**rpl3, Large ribosomal subunit protein uL3c, Phaeodactylum tricornutum**

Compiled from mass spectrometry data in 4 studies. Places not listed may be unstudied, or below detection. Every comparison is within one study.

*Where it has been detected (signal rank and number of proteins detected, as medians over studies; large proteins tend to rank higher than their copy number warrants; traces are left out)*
- cultured cells	#400 of 3100 (4 studies, 120 to 540)
- cultured cells (Phaeodactylum tricornutum with Rhodophyticola sp.)	#520 of 4600 (1 study)
- cultured cells (Phaeodactylum tricornutum with Marinobacter sp.)	#550 of 4300 (1 study)